Epimerase domain-containing protein (NDUFA9), Cavia porcellus

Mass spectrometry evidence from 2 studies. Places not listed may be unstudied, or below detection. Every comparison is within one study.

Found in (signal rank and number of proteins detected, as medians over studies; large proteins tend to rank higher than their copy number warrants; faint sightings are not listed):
- cochlea — #220 of 1300 (1 study)
- retina — #920 of 6600 (1 study)
- sclera — #1500 of 6100 (1 study)
- choroid — #1700 of 6700 (1 study)